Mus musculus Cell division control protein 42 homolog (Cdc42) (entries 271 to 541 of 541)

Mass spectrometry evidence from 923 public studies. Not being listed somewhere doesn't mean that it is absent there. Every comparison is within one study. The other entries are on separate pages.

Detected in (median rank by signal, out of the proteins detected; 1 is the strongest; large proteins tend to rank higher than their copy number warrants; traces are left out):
caudate putamen; no. 460 of 1500 (1 study)
1-cell embryo; no. 540 of 2000 (2 studies, 380 to 700)
muscle; no. 720 of 3500 (3 studies, 570 to 910)
LSK hematopoietic stem and progenitor cells; no. 480 of 1500 (1 study)
abscess interface (Mus musculus with Staphylococcus aureus); no. 580 of 2200 (1 study)
colon absorptive progenitor cells; no. 500 of 1600 (1 study)
embryo; no. 920 of 5400 (2 studies, 590 to 1200)
sperm; no. 820 of 4200 (3 studies, 480 to 880)
muscle-tendon junction; no. 740 of 3400 (1 study)
lymph node T cells; no. 1100 of 7000 (1 study)
liver; no. 880 of 4800 (90 studies, middle half 700 to 1200)
gastruloids; no. 910 of 5000 (1 study)
ventral mesencephalon; no. 490 of 1500 (1 study)
neocortex; no. 920 of 5100 (1 study)
intestinal smooth muscle; no. 400 of 960 (1 study)
colon crypt stem cells; no. 520 of 1600 (1 study)
quadriceps muscle; no. 730 of 3100 (3 studies, 400 to 800)
submandibular gland; no. 810 of 3900 (1 study)
sublingual gland; no. 820 of 3900 (1 study)
jejunum; no. 880 of 4500 (4 studies, 280 to 1800)
ileum (Mus musculus with Schistosoma mansoni); no. 430 of 1100 (1 study)
spermatogonia; no. 1000 of 5900 (2 studies, 860 to 1200)
middle cerebral artery; no. 430 of 1100 (1 study)
gastrocnemius muscle; no. 740 of 3100 (6 studies, 590 to 1800)
skeletal muscle endothelial cells; no. 380 of 810 (1 study)
heart; no. 810 of 3500 (34 studies, middle half 590 to 1100)
LLC cells; no. 1000 of 5500 (1 study)
aortic arch; no. 620 of 1900 (2 studies, 560 to 670)
midbrain; no. 1000 of 5100 (1 study)
NCU10K cells; no. 850 of 3600 (1 study)
cortical projection neurons; no. 540 of 1400 (1 study)
B16 cells; no. 1100 of 5600 (1 study)
colon tuft cells; no. 410 of 830 (1 study)
diaphragm; no. 1100 of 6100 (1 study)
rectus femoris muscle; no. 750 of 2700 (1 study)
tendon; no. 780 of 3000 (2 studies, 600 to 960)
dorsal root ganglion macrophages; no. 620 of 1900 (1 study)
heart left ventricle; no. 770 of 2900 (7 studies, 130 to 2300)
extensor digitorum longus muscle; no. 860 of 3400 (2 studies, 600 to 1100)
MC3T3 cells; no. 320 of 480 (1 study)
ML-1 cells; no. 1200 of 7000 (1 study)
hematopoietic stem cells; no. 600 of 1500 (3 studies, 550 to 600)
morula; no. 760 of 2400 (4 studies, 500 to 960)
heart endothelial cells; no. 440 of 820 (1 study)
kidney abscess (Mus musculus with Staphylococcus aureus); no. 710 of 2100 (1 study)
heart infarct border zone; no. 840 of 2900 (1 study)
kidney medullary cells; no. 1000 of 4200 (1 study)
hepatocytes; no. 1000 of 3900 (5 studies, 290 to 1800)
blood plasma; no. 660 of 1700 (2 studies, 510 to 800)
8-cell embryo; no. 700 of 1900 (4 studies, 530 to 900)
skeletal muscle fibers; no. 680 of 1700 (2 studies, 640 to 720)
MIN6 cells; no. 1300 of 5600 (2 studies, 980 to 1600)
lung tumor-derived cells; no. 730 of 1800 (1 study)
cerebrospinal fluid; no. 790 of 2000 (2 studies, 750 to 830)
TtT/GF cells; no. 790 of 2000 (1 study)
tibialis anterior muscle; no. 800 of 2000 (3 studies, 720 to 1000)
N9 microglia; no. 1500 of 6300 (1 study)
primary hepatocytes; no. 1300 of 4900 (2 studies, 800 to 1800)
late 2-cell embryo; no. 1400 of 5200 (2 studies, 690 to 2100)
cornea (Mus musculus with Homo sapiens); no. 550 of 830 (1 study)
alveolar type 2 cells; no. 1200 of 3700 (1 study)
spinal cord neural stem cells; no. 1400 of 5400 (1 study)
kidney cortex; no. 820 of 1800 (1 study)
tail tendon; no. 970 of 2300 (1 study)
cochlea; no. 730 of 1300 (1 study)
colon secretory progenitor cells; no. 690 of 1100 (1 study)
late 1-cell embryo; no. 1500 of 5200 (2 studies, 660 to 2300)
mammary tumor cells; no. 1100 of 2800 (2 studies, 570 to 1600)
triceps brachii muscle; no. 940 of 2000 (1 study)
gonadal white adipose tissue; no. 690 of 1000 (1 study)
cortical astrocytes; no. 1700 of 6500 (1 study)
hepatocellular carcinoma tumor; no. 710 of 1100 (1 study)
cardiomyocytes; no. 920 of 1800 (3 studies, 620 to 1200)
kidney (Mus musculus with Mouse kidney parvovirus); no. 1000 of 2100 (1 study)
intestinal crypts; no. 1400 of 3800 (2 studies, 700 to 2000)
cecal submucosal edema; no. 1000 of 2100 (1 study)
trachea; no. 800 of 1300 (1 study)
inhibitory forebrain neurons; no. 1500 of 3800 (1 study)
round spermatids; no. 1900 of 6100 (2 studies, 1600 to 2200)
muscle satellite cells; no. 1300 of 2700 (1 study)
lacrimal gland; no. 940 of 1500 (1 study)
hippocampal CA pyramidal cell layer; no. 1500 of 3800 (1 study)
spermatocytes; no. 2200 of 7000 (1 study)
adipose tissue; no. 2200 of 6500 (1 study)
MH22a cells; no. 2300 of 6300 (1 study)
reticulocytes; no. 1300 of 2000 (1 study)
NSC-34 cells; no. 2400 of 6300 (1 study)
dentate gyrus granule cell layer; no. 1900 of 3700 (1 study)
Th17 cells; no. 2200 of 4600 (2 studies, 360 to 4100)
forebrain excitatory neurons; no. 2900 of 4700 (1 study)

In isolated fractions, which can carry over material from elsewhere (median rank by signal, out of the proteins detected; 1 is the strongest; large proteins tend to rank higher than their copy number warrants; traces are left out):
MC38 cells, culture medium; no. 16 of 1800 (1 study)
T-cell blasts, exosomes; no. 36 of 3100 (1 study)
lung, nuclear extract; no. 75 of 7400 (1 study)
T-cell blasts, T-cell immunological synaptosomes; no. 69 of 3300 (1 study)
K7M2 cells, extracellular vesicles; no. 36 of 700 (1 study)
4T1 cells, small extracellular vesicles; no. 88 of 3300 (2 studies, 84 to 92)
splenic dendritic cells, plasma membrane; no. 61 of 1400 (1 study)
lung, extracellular vesicles; no. 90 of 2600 (1 study)
cortical neuron neurites, neurites; no. 130 of 4500 (1 study)
RAW264.7 cells, phagosomes; no. 100 of 2800 (1 study)
4T1 cells, microvesicles; no. 47 of 460 (1 study)
bone marrow, membranes; no. 200 of 8500 (1 study)
bone marrow-derived dendritic cells, phagosomes; no. 110 of 2300 (1 study)
E0771 LM2 cells, plasma membrane; no. 140 of 3300 (1 study)
blood serum, depleted of abundant proteins; no. 100 of 1700 (2 studies, 31 to 180)
C2C12 cells, cytoplasm; no. 220 of 6900 (1 study)
cytotoxic T cells, extracellular vesicles; no. 88 of 1100 (2 studies, 61 to 110)
kidney, nuclear extract; no. 240 of 7200 (1 study)
striatum, synaptosomes; no. 260 of 7800 (1 study)
brain and spinal cord, myelin; no. 200 of 4400 (1 study)
bone marrow, cytoplasm; no. 260 of 7300 (1 study)
cortical neuron soma, soma; no. 240 of 5800 (1 study)
RAW264.7 cells, exosomes; no. 100 of 790 (1 study)
T cells, extracellular vesicles; no. 94 of 620 (1 study)
lung, insoluble fraction; no. 170 of 2000 (1 study)
liver, nuclear extract; no. 320 of 6500 (1 study)
67NR cells, extracellular vesicles; no. 91 of 510 (1 study)
gonadal white adipocytes, culture medium; no. 330 of 6900 (1 study)
bone marrow-derived macrophages, phagosomes; no. 190 of 2100 (1 study)
RAW264.7 osteoclast-like cells, extracellular vesicles; no. 100 of 610 (1 study)
bronchoalveolar lavage fluid, extracellular vesicles; no. 77 of 330 (1 study)
cultured cancer cell lines, extracellular vesicles; no. 160 of 1400 (1 study)
4T1 cells, big extracellular vesicles; no. 110 of 620 (1 study)
sciatic nerve, myelin; no. 140 of 1000 (1 study)
brain, myelin; no. 130 of 840 (4 studies, 110 to 250)
GT1-7 cells, light organelle pellet; no. 280 of 3500 (1 study)
cerebral cortex, synaptosomes; no. 400 of 6400 (2 studies, 330 to 460)
small intestinal epithelial cells, membranes; no. 400 of 6400 (1 study)
lung, soluble fraction; no. 230 of 1900 (1 study)
MIN6 cells, extracellular vesicles; no. 170 of 1100 (1 study)
tail tendon, soluble fraction; no. 270 of 2600 (1 study)
brain, extracellular vesicles; no. 240 of 2100 (3 studies, 240 to 380)
cerebral cortex, cytosol; no. 490 of 8200 (1 study)
MH-S cells, extracellular vesicles; no. 360 of 4300 (1 study)
brain endothelial cells, extracellular vesicles; no. 390 of 4900 (1 study)
bone marrow-derived macrophages, extracellular vesicles; no. 160 of 830 (1 study)
Melan-A cells, extracellular vesicles; no. 170 of 830 (1 study)
embryonic fibroblasts, cytoplasm; no. 260 of 2000 (1 study)
prefrontal cortex, synaptic membranes; no. 330 of 3100 (1 study)
cortical neurons, membranes; no. 280 of 1900 (1 study)
inferior colliculus, synaptosome-enriched P2 fraction; no. 440 of 4700 (1 study)
hippocampus, synaptosomes; no. 440 of 4800 (5 studies, 310 to 820)
cerebellum, synaptic membranes; no. 350 of 3000 (1 study)
pancreas, extracellular matrix-enriched fraction; no. 220 of 1200 (1 study)
iKras PDAC cells, OOPS organic phase; no. 330 of 2600 (1 study)
TKE2 cells, extracellular vesicles; no. 220 of 1200 (1 study)
B16-F1 cells, extracellular vesicles; no. 250 of 1500 (1 study)
4T1 cells, extracellular vesicles; no. 220 of 1100 (1 study)
induced regulatory T cells, cell surface; no. 320 of 2400 (1 study)
hippocampus, cytosol; no. 590 of 7800 (1 study)
striatum, synaptic membranes; no. 350 of 2700 (2 studies, 320 to 380)
astrocytes, culture medium; no. 400 of 3400 (1 study)
cytotoxic T cells, culture medium; no. 230 of 1000 (1 study)
bone marrow neutrophils, neutrophil extracellular traps; no. 490 of 4600 (1 study)
hepatic stellate cells, cytosol; no. 400 of 3100 (1 study)
B16-F1R2 cells, extracellular vesicles; no. 300 of 1500 (1 study)
C2C12 cells, nucleus; no. 590 of 5800 (1 study)
heart, membranes; no. 480 of 3800 (2 studies, 350 to 620)
splenic dendritic cells, intracellular compartment; no. 300 of 1500 (1 study)
brain, synaptoneurosomes; no. 520 of 4300 (1 study)
hepatic stellate cells, membranes; no. 510 of 3900 (1 study)
synaptosomes; no. 400 of 2300 (2 studies, 390 to 410)
dermal microvascular endothelial cells, extracellular vesicles; no. 490 of 3300 (1 study)
9091 pancreatic cancer cells, culture medium; no. 440 of 2700 (1 study)
B16-F10 cells, extracellular vesicles; no. 320 of 1400 (2 studies, 240 to 400)
GT1-7 cells, mitochondria; no. 510 of 3400 (1 study)
bone marrow neutrophils, neutrophil extracellular traps (Mus musculus with SFTS virus); no. 560 of 4200 (1 study)
pancreas, soluble fraction; no. 560 of 4000 (1 study)
mesothelial cells, membranes; no. 690 of 6000 (1 study)
embryonic fibroblasts, membranes; no. 560 of 3700 (1 study)
cortical neurons, axons; no. 310 of 1100 (1 study)
neocortex, 80S ribosomes; no. 440 of 2200 (1 study)
brain, mitochondria; no. 450 of 2400 (3 studies, 320 to 470)
hippocampus, synaptic membranes; no. 510 of 2900 (1 study)
brain microvessels, microvascular fragments; no. 910 of 9100 (1 study)
neocortex, polysomes; no. 420 of 2000 (1 study)
blood plasma, extracellular vesicles; no. 380 of 1500 (3 studies, 190 to 450)
3T3-J2 fibroblasts, culture medium; no. 320 of 1100 (1 study)
MC3T3-E1 cells, matrix vesicles; no. 390 of 1600 (1 study)
heart left ventricle, soluble fraction; no. 620 of 3800 (1 study)
J774 macrophages, light membranes; no. 570 of 3100 (1 study)
spinal cord, insoluble fraction; no. 630 of 3800 (1 study)
hippocampus, autophagic vesicles; no. 460 of 1800 (1 study)
heart, mitochondria; no. 480 of 2000 (1 study)
liver, cytoplasm; no. 890 of 6600 (1 study)
skeletal muscle, soluble fraction; no. 620 of 3100 (1 study)
forebrain, integral membranes; no. 500 of 1900 (1 study)
lung, integral membranes; no. 540 of 2200 (1 study)
frontal cortex, synaptosomes; no. 640 of 3000 (1 study)
dental epithelium, nucleus; no. 530 of 2000 (1 study)
spleen, integral membranes; no. 560 of 2200 (1 study)
hippocampus, FACS-sorted mossy fiber synaptosomes; no. 600 of 2400 (1 study)
liver, membranes; no. 760 of 3500 (1 study)
embryonic stem cells, cytosol; no. 740 of 3300 (1 study)
mesothelial cells, cytosol; no. 840 of 4200 (1 study)
brain, membranes; no. 820 of 3900 (3 studies, 380 to 1100)
8661 pancreatic cancer cells, culture medium; no. 710 of 2600 (1 study)
primary hepatocytes, insoluble fraction; no. 650 of 2200 (1 study)
small intestinal epithelial cells, cytosol; no. 1000 of 4900 (1 study)
primary myoblasts, cytoplasm; no. 880 of 3800 (1 study)
cancer-associated fibroblasts, culture medium; no. 860 of 3400 (1 study)
stem cells, chromatin; no. 1000 of 4600 (1 study)
retina outer nuclear layer, outer nuclear layer; no. 850 of 3200 (1 study)
cerebral cortex, synaptoneurosomes; no. 1200 of 5500 (2 studies, 290 to 2000)
embryonic stem cells, nucleus; no. 1200 of 5400 (2 studies, 720 to 1600)
hippocampus, P2 membrane fraction; no. 860 of 2900 (1 study)
brown adipose tissue, mitochondria; no. 1100 of 4300 (1 study)
gastrocnemius muscle, soluble fraction; no. 1100 of 4300 (1 study)
liver, post-nuclear supernatant; no. 1100 of 3800 (1 study)

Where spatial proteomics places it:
plasma membrane; cortical neurons, primary neurons
actin cytoskeleton; E14TG2a cells
cytosol; RAW264.7 cells

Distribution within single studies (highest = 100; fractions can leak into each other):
spleen 100, lung 85, telencephalon 71, cerebellum 70, down to skeletal muscle 34
kidney 100, brain 98, liver 50
intestinal crypt (Paneth cell-enriched) 100, intestinal villus 64, intestinal smooth muscle 33
lung 100, spleen 47, thymus 37, kidney 3
brain 100, kidney 68, liver 44
lung 100, bone marrow 100, spleen 81, brain 67, down to skeletal muscle 19
dorsal spinal cord 100, sciatic nerve 69, dorsal root ganglion 64, paw skin 42
fractions of 4T1 cells: small extracellular vesicles 100, large extracellular vesicles 72, 2800 g pellet 56, blebbisomes 46, down to motile vesicles 44

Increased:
primary B cells from mouse lymph nodes, activated in culture | rapamycin vs no rapamycin, both with anti-IgM + anti-CD40 + IL-4 | 1.5x (n=3)
crude mitochondrial fraction from brown adipose tissue of adult mice | cold (6 °C) for 7 days vs thermoneutrality (30 °C) | 1.6x (n=3)
EpCAM+ colonic epithelial cells sorted from distal colon of C57BL/6 mice | C. rodentium-attached vs non-attached cells, wild-type infection at 6 dpi | 1.3x (n=3)
neutrophils differentiated from mouse Hoxb8 cells for 4 days vs mouse Hoxb8 cell-derived progenitors, before differentiation | day 4 neutrophils vs day 0 progenitors, control cells | 3.2x (n=3)
kidney of adult mice | unilateral ureteral obstruction vs sham operation | 1.5x (n=5)
liver of LAP-tTA/tetO-MYC mice | MYC-driven hepatocellular carcinoma (MYC on) vs normal liver (MYC off) | 3.8x (n=9)
liver of Ldlr-deficient mice | high-fat diet vs regular chow diet, 6 months | 1.9x (n=6)
cytoplasmic fraction of livers from 3-month-old C57BL/6 mice | hepatocyte-specific Atg7 knockout vs control | 1.7x
retinas of young adult C57BL/6J mice raised in the dark until P28 then in cyclic light | rd10 retinal degeneration vs wild type | 1.8x (n=6)
spleen of C57BL/6J mice | 4 weeks vs 1 week of age | 1.7x (n=10)
testis of six-week-old male C57 mice | NHWD870 (4 mg/kg, 3 weeks) vs untreated | 1.4x (n=3)

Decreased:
primary B cells from mouse lymph nodes | activated vs naive | 1.8x (n=3)
splenic CD23+ B cells from mice, purified and stimulated in vitro | TLR9 ligand added vs none, in wild-type B cells stimulated with anti-IgM and anti-CD40 | 1.5x (n=4)
splenic CD23+ B cells from mice, purified and stimulated in vitro | TLR9 ligand added vs none, in Rock1 knockout B cells stimulated with anti-IgM and anti-CD40 | 1.5x (n=4)
B cells purified from lymph nodes of adult C57BL/6 mice | anti-IgM + anti-CD40 (40 h) vs naive | 1.6x (n=3)
B cells purified from lymph nodes of adult C57BL/6 mice | anti-IgM + anti-CD40 + IL-4 (40 h) vs naive | 1.6x (n=3)
CD8+ T cells from wild-type mice | CD3/CD28 stimulation for 48 h vs not stimulated, Foxk1 knockout | 1.9x (n=4)
OT-I cytotoxic T lymphocytes expanded in culture from mouse splenocytes | Cdc42 CRISPR deletion vs non-targeting control | 6.4x (n=4)
mouse embryonic fibroblasts and early iPSC colonies during reprogramming with Yamanaka factors | CYLD-deficient vs wild-type, day 4 of reprogramming | 1.5x (n=3)
oocyte-like cells (mini-oocytes) induced in culture from mouse embryonic stem cells vs fully grown oocytes collected from ovaries of mice | 4F mini-oocytes (day 21) vs in vivo fully grown oocytes | 1.9x (n=3)
oocyte-like cells (mini-oocytes) induced in culture from mouse embryonic stem cells vs fully grown oocytes collected from ovaries of mice | 8F mini-oocytes (day 21) vs in vivo fully grown oocytes | 1.6x (n=3)
naive CD4+ T cells purified from spleens of mice | 24 h activation with anti-CD3/CD28 vs resting, young mice | 1.5x (n=3)
nucleus pulposus tissue from caudal intervertebral discs of mice | increased flexion loading (Ca3-6) vs normal loading (Ca6-9), in wild-type mice | 2.9x (n=4)
flow-sorted splenic CD4+ T cells from Plasmodium chabaudi-infected mice at day 6 of infection | activated (CD11a-positive) vs control (CD11a-negative) CD4+ T cells, in P2rx7 knockout mice | 1.6x (n=3)
synaptic membrane fraction from striatum of mice | glutamatergic neuron-specific Fbxo7 knockout vs wild type | 1.5x (n=3)

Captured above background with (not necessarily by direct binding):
Strep-Tactin pull-downs from short-term expanded primary CD4+ T cells of mice | CD5-OST pull-down vs wild-type control pull-down, anti-CD3 and anti-CD4 stimulation for 120 s | 3.7x (n=3)
streptavidin pull-downs from cortex of adult mice | Aldh1l1-TurboID astrocyte pull-down vs no-TurboID control pull-down | 32x (n=5)
streptavidin pull-downs from cortex of adult mice | Camk2a-TurboID neuron pull-down vs no-TurboID control pull-down | 27x (n=3)
anti-DBT immunoprecipitates from heart lysates of mice | DBT antibody IP vs IgG IP, wild-type mice | quantified only in DBT IP WT (n=3)
streptavidin pull-downs from mouse N2a cells stably expressing myc-APEX2-CCNF | APEX2-CCNF biotinylation with biotin-phenol vs without biotin-phenol | quantified only in with biotin-phenol (n=3)
streptavidin pull-downs from ventral midbrain of adult mice with APEX2 expressed in dopaminergic neurons | APEX2 labeling vs APEX2-negative control | 4.2x (n=4)

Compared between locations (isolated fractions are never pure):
extracellular vesicles from mouse 4T1 breast cancer cells | MoVes vs small EVs | 1.9x lower (n=3)
extracellular vesicles from mouse 4T1 breast cancer cells | MoVes vs large EVs | 1.8x lower (n=3)
Mus musculus | brain capillary fraction vs whole brain lysate | 3.2x lower (n=4)
Mus musculus | GFP-positive interneurons vs GFP-negative cells, both from sham mice | 5.4x lower (n=6)
Mus musculus | GFP-positive interneurons vs GFP-negative cells, both sham | 1.7x lower (n=6)
Mus musculus | dorsal spinal cord vs dorsal root ganglia | 1.6x higher (n=6)
laser-capture microdissected regions of mouse small intestine | crypt region (Paneth cell-enriched) vs smooth muscle | 3.1x higher (n=3)
Mus musculus | kidney vs brain | 1.5x lower (n=2)
Mus musculus | liver vs brain | 2x lower (n=2)
Mus musculus | liver vs brain | 2.3x lower (n=2)
Mus musculus | lung vs kidney | 30x higher (n=3)
Mus musculus membranes | lung vs liver | 3.2x higher (n=3)
Mus musculus nuclear extract | lung vs liver, ZT7 | 5.5x higher (n=3)
Mus musculus nuclear extract | lung vs liver, ZT10 | 3x higher (n=3)
mouse neural stem cells | nucleus vs cytosol | 1.5x lower (n=4)
Mus musculus | outer nuclear layer vs photoreceptor segments, in control mice | 1.5x higher (n=6)
Mus musculus T-cell blasts | TIS vs parental cell lysate | 11x higher (n=3)
Mus musculus T-cell blasts | exosomes vs parental cell lysate | 27x higher (n=3)
Mus musculus T-cell blasts | TIS vs parental cell lysate | 31x higher (n=3)
Mus musculus T-cell blasts | exosomes vs parental cell lysate | 9.7x higher (n=3)